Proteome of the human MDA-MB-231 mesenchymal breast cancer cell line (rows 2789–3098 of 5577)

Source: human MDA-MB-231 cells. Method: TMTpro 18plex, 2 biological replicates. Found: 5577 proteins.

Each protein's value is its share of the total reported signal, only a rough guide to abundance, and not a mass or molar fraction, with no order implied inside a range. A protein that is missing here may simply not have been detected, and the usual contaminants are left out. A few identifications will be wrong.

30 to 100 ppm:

| Gene | Accession | Protein |
| --- | --- | --- |
| AAR2 | Q9Y312 | Protein AAR2 homolog |
| ABCB10 | Q9NRK6 | ATP-binding cassette sub-family B member 10, mitochondrial |
| ABCB7 | O75027 | Iron-sulfur clusters transporter ABCB7, mitochondrial |
| ACOT8 | O14734 | Acyl-coenzyme A thioesterase 8 |
| ADNP2 | Q6IQ32 | Activity-dependent neuroprotector homeobox protein 2 |
| ADRM1 | Q16186 | Proteasomal ubiquitin receptor ADRM1 |
| AHCYL1 | O43865 | S-adenosylhomocysteine hydrolase-like protein 1 |
| AK4 | P27144 | Adenylate kinase 4, mitochondrial |
| ALDH3A2 | P51648 | Aldehyde dehydrogenase family 3 member A2 |
| ALDOC | P09972 | Fructose-bisphosphate aldolase C |
| ALYREF | Q86V81 | THO complex subunit 4 |
| ANAPC2 | Q9UJX6 | Anaphase-promoting complex subunit 2 |
| ANP32A | P39687 | Acidic leucine-rich nuclear phosphoprotein 32 family member A |
| AP1G2 | O75843 | AP-1 complex subunit gamma-like 2 |
| AP1S1 | P61966 | AP-1 complex subunit sigma-1A |
| APBB1IP | Q7Z5R6 | Amyloid beta A4 precursor protein-binding family B member 1-interacting protein |
| APP | P05067 | Amyloid-beta precursor protein |
| ARF3 | P61204 | ADP-ribosylation factor 3 |
| ARHGAP1 | Q07960 | Rho GTPase-activating protein 1 |
| ARHGEF10 | O15013 | Rho guanine nucleotide exchange factor 10 |
| ARHGEF40 | Q8TER5 | Rho guanine nucleotide exchange factor 40 |
| ARID4B | Q4LE39 | AT-rich interactive domain-containing protein 4B |
| ARPC5L | Q9BPX5 | Actin-related protein 2/3 complex subunit 5-like protein |
| ASL | P04424 | Argininosuccinate lyase |
| ATAD3A | Q9NVI7 | ATPase family AAA domain-containing protein 3A |
| ATF7IP | Q6VMQ6 | Activating transcription factor 7-interacting protein 1 |
| ATG3 | Q9NT62 | Ubiquitin-like-conjugating enzyme ATG3 |
| ATP6AP2 | O75787 | Renin receptor |
| AUH | Q13825 | Methylglutaconyl-CoA hydratase, mitochondrial |
| AURKA | O14965 | Aurora kinase A |
| BAG5 | Q9UL15 | BAG family molecular chaperone regulator 5 |
| BAIAP2L1 | Q9UHR4 | BAR/IMD domain-containing adapter protein 2-like 1 |
| BASP1 | P80723 | Brain acid soluble protein 1 |
| BAZ2A | Q9UIF9 | Bromodomain adjacent to zinc finger domain protein 2A |
| BCAR1 | P56945 | Breast cancer anti-estrogen resistance protein 1 |
| BCKDHB | P21953 | 2-oxoisovalerate dehydrogenase subunit beta, mitochondrial |
| BCS1L | Q9Y276 | Mitochondrial chaperone BCS1 |
| BNIP1 | Q12981 | Vesicle transport protein SEC20 |
| BRD1 | O95696 | Bromodomain-containing protein 1 |
| BRD9 | Q9H8M2 | Bromodomain-containing protein 9 |
| BRK1 | Q8WUW1 | Protein BRICK1 |
| CAMSAP2 | Q08AD1 | Calmodulin-regulated spectrin-associated protein 2 |
| CAPN7 | Q9Y6W3 | Calpain-7 |
| CASKIN2 | Q8WXE0 | Caskin-2 |
| CASP7 | P55210 | Caspase-7 |
| CBX4 | O00257 | E3 SUMO-protein ligase CBX4 |
| CD2BP2 | O95400 | CD2 antigen cytoplasmic tail-binding protein 2 |
| CD47 | Q08722 | Leukocyte surface antigen CD47 |
| CDK5RAP2 | Q96SN8 | CDK5 regulatory subunit-associated protein 2 |
| CDV3 | Q9UKY7 | Protein CDV3 homolog |
| CEP43 | O95684 | Centrosomal protein 43 |
| CETN2 | P41208 | Centrin-2 |
| CLPB | Q9H078 | Mitochondrial disaggregase |
| CLTA | P09496 | Clathrin light chain A |
| CMTR2 | Q8IYT2 | Cap-specific mRNA (nucleoside-2'-O-)-methyltransferase 2 |
| CNOT8 | Q9UFF9 | CCR4-NOT transcription complex subunit 8 |
| COASY | Q13057 | Bifunctional coenzyme A synthase |
| COMMD4 | Q9H0A8 | COMM domain-containing protein 4 |
| COX6C | P09669 | Cytochrome c oxidase subunit 6C |
| CPNE8 | Q86YQ8 | Copine-8 |
| CPPED1 | Q9BRF8 | Serine/threonine-protein phosphatase CPPED1 |
| CRTAP | O75718 | Cartilage-associated protein |
| CRYZL1 | O95825 | Quinone oxidoreductase-like protein 1 |
| CTH | P32929 | Cystathionine gamma-lyase |
| CYP20A1 | Q6UW02 | Cytochrome P450 20A1 |
| DCUN1D5 | Q9BTE7 | DCN1-like protein 5 |
| DDX28 | Q9NUL7 | Probable ATP-dependent RNA helicase DDX28 |
| DHODH | Q02127 | Dihydroorotate dehydrogenase (quinone), mitochondrial |
| DHRS1 | Q96LJ7 | Dehydrogenase/reductase SDR family member 1 |
| DLG5 | Q8TDM6 | Disks large homolog 5 |
| DNAJB11 | Q9UBS4 | DnaJ homolog subfamily B member 11 |
| DNAJC19 | Q96DA6 | Mitochondrial import inner membrane translocase subunit TIM14 |
| DOCK11 | Q5JSL3 | Dedicator of cytokinesis protein 11 |
| DSCC1 | Q9BVC3 | Sister chromatid cohesion protein DCC1 |
| DUSP23 | Q9BVJ7 | Dual specificity protein phosphatase 23 |
| DUSP3 | P51452 | Dual specificity protein phosphatase 3 |
| ECI1 | P42126 | Enoyl-CoA delta isomerase 1, mitochondrial |
| ECSIT | Q9BQ95 | Evolutionarily conserved signaling intermediate in Toll pathway, mitochondrial |
| EDC3 | Q96F86 | Enhancer of mRNA-decapping protein 3 |
| EEFSEC | P57772 | Selenocysteine-specific elongation factor |
| EFHD2 | Q96C19 | EF-hand domain-containing protein D2 |
| EIF1AD | Q8N9N8 | Probable RNA-binding protein EIF1AD |
| EIF4E2 | O60573 | Eukaryotic translation initiation factor 4E type 2 |
| EP400 | Q96L91 | E1A-binding protein p400 |
| ERGIC1 | Q969X5 | Endoplasmic reticulum-Golgi intermediate compartment protein 1 |
| ERLEC1 | Q96DZ1 | Endoplasmic reticulum lectin 1 |
| EXTL2 | Q9UBQ6 | Exostosin-like 2 |
| FAM111A | Q96PZ2 | Serine protease FAM111A |
| FAM98B | Q52LJ0 | Protein FAM98B |
| FBXO30 | Q8TB52 | F-box only protein 30 |
| FHL2 | Q14192 | Four and a half LIM domains protein 2 |
| FNBP1 | Q96RU3 | Formin-binding protein 1 |
| FOXRED1 | Q96CU9 | FAD-dependent oxidoreductase domain-containing protein 1 |
| FTSJ1 | Q9UET6 | tRNA (cytidine(32)/guanosine(34)-2'-O)-methyltransferase |
| FYCO1 | Q9BQS8 | FYVE and coiled-coil domain-containing protein 1 |
| GAA | P10253 | Lysosomal alpha-glucosidase |
| GALK1 | P51570 | Galactokinase |
| GATB | O75879 | Glutamyl-tRNA(Gln) amidotransferase subunit B, mitochondrial |
| GATD3B | A0A0B4J2D5 | Putative glutamine amidotransferase-like class 1 domain-containing protein 3B, mitochondrial |
| GBA1 | P04062 | Lysosomal acid glucosylceramidase |
| GCC2 | Q8IWJ2 | GRIP and coiled-coil domain-containing protein 2 |
| GCLC | P48506 | Glutamate--cysteine ligase catalytic subunit |
| GLB1 | P16278 | Beta-galactosidase |
| GMPPA | Q96IJ6 | Mannose-1-phosphate guanylyltransferase regulatory subunit alpha |
| GPX1 | P07203 | Glutathione peroxidase 1 |
| GTSE1 | Q9NYZ3 | G2 and S phase-expressed protein 1 |
| GYG1 | P46976 | Glycogenin-1 |
| H2AX | P16104 | Histone H2AX |
| HACL1 | Q9UJ83 | 2-hydroxyacyl-CoA lyase 1 |
| HDGFL2 | Q7Z4V5 | Hepatoma-derived growth factor-related protein 2 |
| HDHD5 | Q9BXW7 | Haloacid dehalogenase-like hydrolase domain-containing 5 |
| HELZ | P42694 | Probable helicase with zinc finger domain |
| HIP1 | O00291 | Huntingtin-interacting protein 1 |
| HOOK3 | Q86VS8 | Protein Hook homolog 3 |
| HPF1 | Q9NWY4 | Histone PARylation factor 1 |
| HPS6 | Q86YV9 | BLOC-2 complex member HPS6 |
| HSBP1 | O75506 | Heat shock factor-binding protein 1 |
| HSD17B8 | Q92506 | (3R)-3-hydroxyacyl-CoA dehydrogenase |
| IDH3G | P51553 | Isocitrate dehydrogenase [NAD] subunit gamma, mitochondrial |
| IL18 | Q14116 | Interleukin-18 |
| ILKAP | Q9H0C8 | Integrin-linked kinase-associated serine/threonine phosphatase 2C |
| INTS11 | Q5TA45 | Integrator complex subunit 11 |
| ISOC1 | Q96CN7 | Isochorismatase domain-containing protein 1 |
| IST1 | P53990 | IST1 homolog |
| ITM2B | Q9Y287 | Integral membrane protein 2B |
| JAGN1 | Q8N5M9 | Protein jagunal homolog 1 |
| JPT2 | Q9H910 | Jupiter microtubule associated homolog 2 |
| KANSL3 | Q9P2N6 | KAT8 regulatory NSL complex subunit 3 |
| KDM5C | P41229 | Lysine-specific demethylase 5C |
| KLHL22 | Q53GT1 | Kelch-like protein 22 |
| KNL1 | Q8NG31 | Outer kinetochore KNL1 complex subunit KNL1 |
| KRAS | P01116 | GTPase KRas |
| LAMP2 | P13473 | Lysosome-associated membrane glycoprotein 2 |
| LIMS1 | P48059 | LIM and senescent cell antigen-like-containing domain protein 1 |
| LLGL1 | Q15334 | Lethal(2) giant larvae protein homolog 1 |
| LPP | Q93052 | Lipoma-preferred partner |
| LRRC41 | Q15345 | Leucine-rich repeat-containing protein 41 |
| LRRC8A | Q8IWT6 | Volume-regulated anion channel subunit LRRC8A |
| MACROH2A2 | Q9P0M6 | Core histone macro-H2A.2 |
| MAP1LC3B | Q9GZQ8 | Microtubule-associated protein 1 light chain 3 beta |
| MAP2K2 | P36507 | Dual specificity mitogen-activated protein kinase kinase 2 |
| MAPK13 | O15264 | Mitogen-activated protein kinase 13 |
| MAPK8 | P45983 | Mitogen-activated protein kinase 8 |
| MAPKAPK2 | P49137 | MAP kinase-activated protein kinase 2 |
| MED16 | Q9Y2X0 | Mediator of RNA polymerase II transcription subunit 16 |
| MED27 | Q6P2C8 | Mediator of RNA polymerase II transcription subunit 27 |
| MEN1 | O00255 | Menin |
| METTL14 | Q9HCE5 | N(6)-adenosine-methyltransferase non-catalytic subunit METTL14 |
| MICOS13 | Q5XKP0 | MICOS complex subunit MIC13 |
| MMS22L | Q6ZRQ5 | Protein MMS22-like |
| MPDU1 | O75352 | Mannose-P-dolichol utilization defect 1 protein |
| MPHOSPH6 | Q99547 | M-phase phosphoprotein 6 |
| MRM1 | Q6IN84 | rRNA methyltransferase 1, mitochondrial |
| MRPL12 | P52815 | Large ribosomal subunit protein bL12m |
| MRPL46 | Q9H2W6 | Large ribosomal subunit protein mL46 |
| MRPL49 | Q13405 | Large ribosomal subunit protein mL49 |
| MRPS15 | P82914 | Small ribosomal subunit protein uS15m |
| MRPS17 | Q9Y2R5 | Small ribosomal subunit protein uS17m |
| MRPS25 | P82663 | Small ribosomal subunit protein mS25 |
| MRPS33 | Q9Y291 | Small ribosomal subunit protein mS33 |
| MRPS34 | P82930 | Small ribosomal subunit protein mS34 |
| MRPS35 | P82673 | Small ribosomal subunit protein mS35 |
| MRPS6 | P82932 | Small ribosomal subunit protein bS6m |
| MTCH1 | Q9NZJ7 | Mitochondrial carrier homolog 1 |
| MTERF4 | Q7Z6M4 | Transcription termination factor 4, mitochondrial |
| MTM1 | Q13496 | Myotubularin |
| MTMR1 | Q13613 | Phosphatidylinositol-3-phosphate phosphatase MTMR1 |
| MTMR9 | Q96QG7 | Myotubularin-related protein 9 |
| MYDGF | Q969H8 | Myeloid-derived growth factor |
| NCOR1 | O75376 | Nuclear receptor corepressor 1 |
| NDUFA13 | Q9P0J0 | NADH dehydrogenase [ubiquinone] 1 alpha subcomplex subunit 13 |
| NDUFAF2 | Q8N183 | NADH dehydrogenase [ubiquinone] 1 alpha subcomplex assembly factor 2 |
| NDUFAF7 | Q7L592 | Protein arginine methyltransferase NDUFAF7, mitochondrial |
| NEPRO | Q6NW34 | Nucleolus and neural progenitor protein |
| NFU1 | Q9UMS0 | NFU1 iron-sulfur cluster scaffold homolog, mitochondrial |
| NHSL3 | Q9P206 | NHS-like protein 3 |
| NOL9 | Q5SY16 | Polynucleotide 5'-hydroxyl-kinase NOL9 |
| NPRL3 | Q12980 | GATOR1 complex protein NPRL3 |
| NT5DC1 | Q5TFE4 | 5'-nucleotidase domain-containing protein 1 |
| NT5DC2 | Q9H857 | 5'-nucleotidase domain-containing protein 2 |
| NT5E | P21589 | 5'-nucleotidase |
| NUBP1 | P53384 | Cytosolic Fe-S cluster assembly factor NUBP1 |
| OARD1 | Q9Y530 | ADP-ribose glycohydrolase OARD1 |
| OTUD7B | Q6GQQ9 | OTU domain-containing protein 7B |
| OXA1L | Q15070 | Mitochondrial inner membrane protein OXA1L |
| P3H2 | Q8IVL5 | Prolyl 3-hydroxylase 2 |
| PAK4 | O96013 | Serine/threonine-protein kinase PAK 4 |
| PALS2 | Q9NZW5 | Protein PALS2 |
| PCLAF | Q15004 | PCNA-associated factor |
| PCYT2 | Q99447 | Ethanolamine-phosphate cytidylyltransferase |
| PDCD6 | O75340 | Programmed cell death protein 6 |
| PDIA5 | Q14554 | Protein disulfide-isomerase A5 |
| PDLIM4 | P50479 | PDZ and LIM domain protein 4 |
| PDPR | Q8NCN5 | Pyruvate dehydrogenase phosphatase regulatory subunit, mitochondrial |
| PDXK | O00764 | Pyridoxal kinase |
| PHLDB2 | Q86SQ0 | Pleckstrin homology-like domain family B member 2 |
| PIP4K2C | Q8TBX8 | Phosphatidylinositol 5-phosphate 4-kinase type-2 gamma |
| PLA2G4A | P47712 | Cytosolic phospholipase A2 |
| PLBD2 | Q8NHP8 | Putative phospholipase B-like 2 |
| PLD3 | Q8IV08 | 5'-3' exonuclease PLD3 |
| POLB | P06746 | DNA polymerase beta |
| POLD4 | Q9HCU8 | DNA polymerase delta subunit 4 |
| POU2F1 | P14859 | POU domain, class 2, transcription factor 1 |
| PPP1CB | P62140 | Serine/threonine-protein phosphatase PP1-beta catalytic subunit |
| PPP1R14B | Q96C90 | Protein phosphatase 1 regulatory subunit 14B |
| PPP3CA | Q08209 | Protein phosphatase 3 catalytic subunit alpha |
| PPP6C | O00743 | Serine/threonine-protein phosphatase 6 catalytic subunit |
| PPP6R2 | O75170 | Serine/threonine-protein phosphatase 6 regulatory subunit 2 |
| PRKAB1 | Q9Y478 | 5'-AMP-activated protein kinase subunit beta-1 |
| PSMB7 | Q99436 | Proteasome subunit beta type-7 |
| PTBP3 | O95758 | Polypyrimidine tract-binding protein 3 |
| PTPN12 | Q05209 | Tyrosine-protein phosphatase non-receptor type 12 |
| PTPRE | P23469 | Receptor-type tyrosine-protein phosphatase epsilon |
| PUS3 | Q9BZE2 | tRNA pseudouridine(38/39) synthase |
| PWP1 | Q13610 | Periodic tryptophan protein 1 homolog |
| QSER1 | Q2KHR3 | Glutamine and serine-rich protein 1 |
| RAB11FIP1 | Q6WKZ4 | Rab11 family-interacting protein 1 |
| RABGAP1L | Q5R372 | Rab GTPase-activating protein 1-like |
| RAC2 | P15153 | Ras-related C3 botulinum toxin substrate 2 |
| RANBP9 | Q96S59 | Ran-binding protein 9 |
| RAPH1 | Q70E73 | Ras-associated and pleckstrin homology domains-containing protein 1 |
| RBM22 | Q9NW64 | Pre-mRNA-splicing factor RBM22 |
| RBMXL1 | Q96E39 | RNA binding motif protein, X-linked-like-1 |
| REEP5 | Q00765 | Receptor expression-enhancing protein 5 |
| REPIN1 | Q9BWE0 | DNA-binding protein REPIN1 |
| REPS1 | Q96D71 | RalBP1-associated Eps domain-containing protein 1 |
| RFTN1 | Q14699 | Raftlin |
| RICTOR | Q6R327 | Rapamycin-insensitive companion of mTOR |
| RINT1 | Q6NUQ1 | RAD50-interacting protein 1 |
| RIOK3 | O14730 | Serine/threonine-protein kinase RIO3 |
| RMDN3 | Q96TC7 | Regulator of microtubule dynamics protein 3 |
| RPA3 | P35244 | Replication protein A 14 kDa subunit |
| RRP1 | P56182 | Ribosomal RNA processing protein 1 homolog A |
| SAFB2 | Q14151 | Scaffold attachment factor B2 |
| SAR1A | Q9NR31 | Small COPII coat GTPase SAR1A |
| SCAF11 | Q99590 | Protein SCAF11 |
| SCARB2 | Q14108 | Lysosome membrane protein 2 |
| SEC61B | P60468 | Protein transport protein Sec61 subunit beta |
| SEL1L | Q9UBV2 | Protein sel-1 homolog 1 |
| SEPTIN11 | Q9NVA2 | Septin-11 |
| SETD3 | Q86TU7 | Actin-histidine N-methyltransferase |
| SETDB1 | Q15047 | Histone-lysine N-methyltransferase SETDB1 |
| SGTA | O43765 | Small glutamine-rich tetratricopeptide repeat-containing protein alpha |
| SH3BGRL | O75368 | Adapter SH3BGRL |
| SLC25A10 | Q9UBX3 | Mitochondrial dicarboxylate carrier |
| SLC27A4 | Q6P1M0 | Long-chain fatty acid transport protein 4 |
| SMARCD2 | Q92925 | SWI/SNF-related matrix-associated actin-dependent regulator of chromatin subfamily D member 2 |
| SMG8 | Q8ND04 | Nonsense-mediated mRNA decay factor SMG8 |
| SMYD5 | Q6GMV2 | Protein-lysine N-trimethyltransferase SMYD5 |
| SNX8 | Q9Y5X2 | Sorting nexin-8 |
| SOS1 | Q07889 | Son of sevenless homolog 1 |
| SPAG5 | Q96R06 | Sperm-associated antigen 5 |
| SPCS2 | Q15005 | Signal peptidase complex subunit 2 |
| SPTLC2 | O15270 | Serine palmitoyltransferase 2 |
| STARD10 | Q9Y365 | START domain-containing protein 10 |
| STK39 | Q9UEW8 | STE20/SPS1-related proline-alanine-rich protein kinase |
| STOM | P27105 | Stomatin |
| STUB1 | Q9UNE7 | E3 ubiquitin-protein ligase CHIP |
| SYAP1 | Q96A49 | Synapse-associated protein 1 |
| TACC2 | O95359 | Transforming acidic coiled-coil-containing protein 2 |
| TAF10 | Q12962 | Transcription initiation factor TFIID subunit 10 |
| TAF15 | Q92804 | TATA-binding protein-associated factor 2N |
| TAPBP | O15533 | Tapasin |
| TBC1D2 | Q9BYX2 | TBC1 domain family member 2A |
| TBP | P20226 | TATA-box-binding protein |
| TEAD1 | P28347 | Transcriptional enhancer factor TEF-1 |
| TIMELESS | Q9UNS1 | Protein timeless homolog |
| TIMM13 | Q9Y5L4 | Mitochondrial import inner membrane translocase subunit Tim13 |
| TIMM8B | Q9Y5J9 | Mitochondrial import inner membrane translocase subunit Tim8 B |
| TIMMDC1 | Q9NPL8 | Complex I assembly factor TIMMDC1, mitochondrial |
| TLN2 | Q9Y4G6 | Talin-2 |
| TM9SF4 | Q92544 | Transmembrane 9 superfamily member 4 |
| TMED10 | P49755 | Transmembrane emp24 domain-containing protein 10 |
| TMEM165 | Q9HC07 | Putative divalent cation/proton antiporter TMEM165 |
| TMX2 | Q9Y320 | Thioredoxin-related transmembrane protein 2 |
| TNFAIP2 | Q03169 | Tumor necrosis factor alpha-induced protein 2 |
| TOM1L2 | Q6ZVM7 | TOM1-like protein 2 |
| TOR1B | O14657 | Torsin-1B |
| TPRG1L | Q5T0D9 | Tumor protein p63-regulated gene 1-like protein |
| TRAPPC13 | A5PLN9 | Trafficking protein particle complex subunit 13 |
| TRAPPC4 | Q9Y296 | Trafficking protein particle complex subunit 4 |
| TRIM21 | P19474 | E3 ubiquitin-protein ligase TRIM21 |
| TRIM56 | Q9BRZ2 | E3 ubiquitin-protein ligase TRIM56 |
| TTPAL | Q9BTX7 | Alpha-tocopherol transfer protein-like |
| TWF1 | Q12792 | Twinfilin-1 |
| TYMP | P19971 | Thymidine phosphorylase |
| UBA52 | P62987 | Ubiquitin-ribosomal protein eL40 fusion protein |
| UBP1 | Q9NZI7 | Upstream-binding protein 1 |
| UCK2 | Q9BZX2 | Uridine-cytidine kinase 2 |
| UNC119B | A6NIH7 | Protein unc-119 homolog B |
| UPP1 | Q16831 | Uridine phosphorylase 1 |
| UQCC1 | Q9NVA1 | Ubiquinol-cytochrome c reductase complex assembly factor 1 |
| USP4 | Q13107 | Ubiquitin carboxyl-terminal hydrolase 4 |
| VAMP7 | P51809 | Vesicle-associated membrane protein 7 |
| VPS28 | Q9UK41 | Vacuolar protein sorting-associated protein 28 homolog |
| VPS52 | Q8N1B4 | Vacuolar protein sorting-associated protein 52 homolog |
| VPS8 | Q8N3P4 | Vacuolar protein sorting-associated protein 8 homolog |
| WDCP | Q9H6R7 | WD repeat and coiled-coil-containing protein |
| WDR62 | O43379 | WD repeat-containing protein 62 |
| WDR73 | Q6P4I2 | Integrator complex assembly factor WDR73 |
| WIPI2 | Q9Y4P8 | WD repeat domain phosphoinositide-interacting protein 2 |
| XRCC1 | P18887 | DNA repair protein XRCC1 |
| YARS2 | Q9Y2Z4 | Tyrosine--tRNA ligase, mitochondrial |
| YTHDC1 | Q96MU7 | YTH domain-containing protein 1 |
| YTHDF1 | Q9BYJ9 | YTH domain-containing family protein 1 |
| ZC3H18 | Q86VM9 | Zinc finger CCCH domain-containing protein 18 |
| ZC3H7A | Q8IWR0 | Zinc finger CCCH domain-containing protein 7A |
| ZC3HC1 | Q86WB0 | Zinc finger C3HC-type protein 1 |
| ZMYM3 | Q14202 | Zinc finger MYM-type protein 3 |
| ZNF207 | O43670 | BUB3-interacting and GLEBS motif-containing protein ZNF207 |